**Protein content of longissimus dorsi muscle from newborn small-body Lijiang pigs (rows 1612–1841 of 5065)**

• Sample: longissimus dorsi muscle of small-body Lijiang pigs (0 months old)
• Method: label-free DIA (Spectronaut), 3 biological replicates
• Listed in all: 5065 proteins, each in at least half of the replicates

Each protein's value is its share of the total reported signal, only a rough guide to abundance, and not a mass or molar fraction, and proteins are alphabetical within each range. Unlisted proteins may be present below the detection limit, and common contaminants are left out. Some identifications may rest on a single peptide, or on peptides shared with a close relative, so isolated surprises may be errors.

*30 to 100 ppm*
Gene or accession	Name
ABHD14B	abhydrolase domain containing 14B
ACAD9	acyl-CoA dehydrogenase family member 9
ACTG2	actin gamma 2, smooth muscle
ACTN1	actinin alpha 1
ADCY3	adenylate cyclase 3
ANXA4	annexin A4
AP1B1	adaptor related protein complex 1 subunit beta 1
AP2A1	adaptor related protein complex 2 subunit alpha 1
AP2B1	adaptor related protein complex 2 subunit beta 1
AP2S1	adaptor related protein complex 2 subunit sigma 1
APOA2	apolipoprotein A2
APOD	apolipoprotein D
APPL1	adaptor protein, phosphotyrosine interacting with PH domain and leucine zipper 1
ARHGAP1	Rho GTPase activating protein 1
ARL1	ADP ribosylation factor like GTPase 1
ARPC5	actin related protein 2/3 complex subunit 5
ATP2B4	ATPase plasma membrane Ca2+ transporting 4
AUH	AU RNA binding methylglutaconyl-CoA hydratase
B2M	Beta-2-microglobulin
BCL2L13	BCL2 like 13
BPHL	biphenyl hydrolase like
C11orf68	chromosome 2 C11orf68 homolog
CASP6	caspase 6
CCAR2	cell cycle and apoptosis regulator 2
CD151	CD151 molecule
CD47	CD47 molecule
CLASP1	cytoplasmic linker associated protein 1
CLIC5	chloride intracellular channel 5
CLTA	clathrin light chain A
CMAS	cytidine monophosphate N-acetylneuraminic acid synthetase
CNDP2	carnosine dipeptidase 2
CNPY2	canopy FGF signaling regulator 2
COG3	component of oligomeric golgi complex 3
COL4A1	collagen type IV alpha 1 chain
COPB2	COPI coat complex subunit beta 2
COPS6	COP9 signalosome subunit 6
COPS8	COP9 signalosome subunit 8
COPZ1	COPI coat complex subunit zeta 1
CORO1C	coronin 1C
CPLX1	complexin 1
CSTB	Cystatin-B
CSTF2	cleavage stimulation factor subunit 2
CUL2	cullin 2
CYSTM1	cysteine rich transmembrane module containing 1
D2HGDH	D-2-hydroxyglutarate dehydrogenase
DDX6	DEAD-box helicase 6
DMAC1	distal membrane arm assembly component 1
DNAJA3	DnaJ heat shock protein family (Hsp40) member A3
DNLZ	DNL-type zinc finger
DNPH1	2'-deoxynucleoside 5'-phosphate N-hydrolase 1
DYNC1LI1	dynein cytoplasmic 1 light intermediate chain 1
DZIP3	DAZ interacting zinc finger protein 3
ECPAS	Ecm29 proteasome adaptor and scaffold
EFEMP1	EGF containing fibulin extracellular matrix protein 1
EHHADH	enoyl-CoA hydratase and 3-hydroxyacyl CoA dehydrogenase
EIF2S2	eukaryotic translation initiation factor 2 subunit beta
ENPEP	glutamyl aminopeptidase
ENSSSCP00000002865.4	junctophilin 3
ENSSSCP00000006496.2	metadherin
ENSSSCP00000007654.3	
ENSSSCP00000008486.4	
ENSSSCP00000011990.5	golgin A4
ENSSSCP00000019428.2	RNA binding motif protein 3
ENSSSCP00000021371.2	inhibitor of carbonic anhydrase
ENSSSCP00000021908.3	
ENSSSCP00000025087.2	
ENSSSCP00000027892.3	pterin-4 alpha-carbinolamine dehydratase 2
ENSSSCP00000028107.3	
ENSSSCP00000031402.2	
ENSSSCP00000036604.1	
ENSSSCP00000036993.1	
ENSSSCP00000037248.1	ras homolog family member G
ENSSSCP00000042463.1	
ENSSSCP00000047792.1	splicing factor 3b subunit 1
ENSSSCP00000048355.3	FYVE and coiled-coil domain autophagy adaptor 1
ENSSSCP00000053028.1	
ENSSSCP00000060490.1	oxidative stress responsive kinase 1
ENSSSCP00000065458.1	
ENSSSCP00000070469.2	
ENSSSCP00000073006.1	mitochondrial pyruvate carrier 1
ENSSSCP00000076723.1	
EPM2A	EPM2A glucan phosphatase, laforin
ERBIN	erbb2 interacting protein
ERP44	endoplasmic reticulum protein 44
ETHE1	ETHE1 persulfide dioxygenase
EXOSC4	exosome component 4
FADD	Fas associated via death domain
FAM98B	family with sequence similarity 98 member B
FASN	fatty acid synthase
FLNB	filamin B
FN3KRP	fructosamine 3 kinase related protein
FUCA1	alpha-L-fucosidase 1
GABRA3	gamma-aminobutyric acid type A receptor subunit alpha3
GFER	growth factor, augmenter of liver reration
GLIPR2	GLI pathosis related 2
GNB2	G protein subunit beta 2
GNG12	G protein subunit gamma 12
GSTK1	glutathione S-transferase kappa 1
HACD1	3-hydroxyacyl-CoA dehydratase 1
HBZ	hemoglobin subunit zeta
HDHD2	haloacid dehalogenase like hydrolase domain containing 2
HDHD5	haloacid dehalogenase like hydrolase domain containing 5
HDLBP	high density lipoprotein binding protein
HIF1AN	hypoxia inducible factor 1 subunit alpha inhibitor
HK1	hexokinase 1
HMGCL	3-hydroxy-3-methylglutaryl-CoA lyase
HSD17B8	hydroxysteroid 17-beta dehydrogenase 8
HSPB3	heat shock protein family B (small) member 3
IPO9	importin 9
IQGAP2	IQ motif containing GTPase activating protein 2
KIF3A	kinesin family member 3A
KTN1	kinectin 1
LAMTOR1	late endosomal/lysosomal adaptor, MAPK and MTOR activator 1
LAMTOR3	late endosomal/lysosomal adaptor, MAPK and MTOR activator 3
LANCL2	LanC like 2
LAP3	Cytosol aminopeptidase
LGMN	legumain
LRRC59	leucine rich repeat containing 59
MAN2B1	mannosidase alpha class 2B member 1
MANF	mesencephalic astrocyte derived neurotrophic factor
MAP1LC3B;pep	
MAP2K6	mitogen-activated protein kinase kinase 6
MAP4K4	mitogen-activated protein kinase kinase kinase kinase 4
MAPRE1	microtubule associated protein RP/EB family member 1
MCAM	melanoma cell adhesion molecule
MICU2	mitochondrial calcium uptake 2
MOBKL3;pep	
MRPL45	mitochondrial ribosomal protein L45
MRPL55	mitochondrial ribosomal protein L55
MRPS36	mitochondrial ribosomal protein S36
MSTN	Growth/differentiation factor 8
MT-ND3	NADH-ubiquinone oxidoreductase chain 3
MVP	major vault protein
MYDGF	myeloid derived growth factor
MYL9	myosin light chain 9
NAGK	N-acetylglucosamine kinase
NDUFA11	NADH:ubiquinone oxidoreductase subunit A11
NDUFC1	NADH:ubiquinone oxidoreductase subunit C1
NEK7	NIMA related kinase 7
NIBAN2	niban apoptosis regulator 2
NIF3L1	NGG1 interacting factor 3 like 1
NRBP1	nuclear receptor binding protein 1
NT5C3A	5'-nucleotidase, cytosolic IIIA
NUDT21	nudix hydrolase 21
NUDT3	nudix hydrolase 3
NUP133	nucleoporin 133
NUP62	nucleoporin 62
OTUB1	OTU deubiquitinase, ubiquitin aldehyde binding 1
PAFAH1B3	platelet activating factor acetylhydrolase 1b catalytic subunit 3
PALM	paralemmin
PARP1	poly(ADP-ribose) polymerase 1
PBDC1	polysaccharide biosynthesis domain containing 1
PDPR	pyruvate dehydrogenase phosphatase regulatory subunit
PEA15	proliferation and apoptosis adaptor protein 15
PGD	phosphogluconate dehydrogenase
PGM2	phosphoglucomutase 2
PHGDH	D-3-phosphoglycerate dehydrogenase
PICALM	phosphatidylinositol binding clathrin assembly protein
PITPNA	phosphatidylinositol transfer protein alpha
PITPNB	phosphatidylinositol transfer protein beta
PITRM1	pitrilysin metallopeptidase 1
PLAA	phospholipase A2 activating protein
PMPCB	peptidase, mitochondrial processing subunit beta
PODN	podocan
PPCS	phosphopantothenoylcysteine synthetase
PPP1R3G	protein phosphatase 1 regulatory subunit 3G
PRKAB2	protein kinase AMP-activated non-catalytic subunit beta 2
PRKCSH	protein kinase C substrate 80K-H
PRKG1	protein kinase cGMP-dependent 1
PRXL2A	peroxiredoxin like 2A
PTER	phosphotriesterase related
PTGIS	prostaglandin I2 synthase
PTP4A3	protein tyrosine phosphatase 4A3
RAB5B	RAB5B, member RAS oncogene family
RAB5C	RAB5C, member RAS onco family
RABGAP1	RAB GTPase activating protein 1
RALB	RAS like proto-onco B
RBBP7	RB binding protein 7, chromatin remodeling factor
RPIA	ribose 5-phosphate isomerase A
RPL21	Large ribosomal subunit protein eL21
RPL3	Large ribosomal subunit protein uL3
RPL36	ribosomal protein L36
RRBP1	ribosome binding protein 1
SCO1	synthesis of cytochrome C oxidase 1
SEC24C	SEC24 homolog C, COPII coat complex component
SEC31A	SEC31 homolog A, COPII coat complex component
SEPTIN8	septin 8
SEPTIN9	septin 9
SH3KBP1	SH3 domain containing kinase binding protein 1
SLC25A42	solute carrier family 25 member 42
SMYD2	SET and MYND domain containing 2
SNAP23	synaptosome associated protein 23
SNRNP200	small nuclear ribonucleoprotein U5 subunit 200
SNU13;pep	
SNX12	sorting nexin 12
SORBS2	sorbin and SH3 domain containing 2
SRI	sorcin
SSR4	signal sequence receptor subunit 4
STAT1	signal transducer and activator of transcription 1
STK26	serine/threonine kinase 26
STRAP	serine/threonine kinase receptor associated protein
STX7	syntaxin 7
SUN1	Sad1 and UNC84 domain containing 1
SURF4	surfeit 4
SYNJ2BP	synaptojanin 2 binding protein
TAF15	TATA-box binding protein associated factor 15
TFRC	transferrin receptor
THSD1	thrombospondin type 1 domain containing 1
TIMM10	translocase of inner mitochondrial membrane 10
TMED5	transmembrane p24 trafficking protein 5
TMEM11	transmembrane protein 11
TMEM177	transmembrane protein 177
TNPO1	transportin 1
TOM1	target of myb1 membrane trafficking protein
TOMM20	translocase of outer mitochondrial membrane 20
TOR1AIP1	torsin 1A interacting protein 1
TRA2B	transformer 2 beta homolog
TTLL12	tubulin tyrosine ligase like 12
TUBB2B	tubulin beta 2B class IIb
U2AF1	U2 small nuclear RNA auxiliary factor 1
UBQLN1	ubiquilin 1
USP13	ubiquitin specific peptidase 13
USP47	ubiquitin specific peptidase 47
VAMP2	vesicle associated membrane protein 2
VPS37C	VPS37C subunit of ESCRT-I
VTA1	vesicle trafficking 1
VWA1	von Willebrand factor A domain containing 1
WAP	Whey acidic protein
WDR77	WD repeat domain 77
XPO1	exportin 1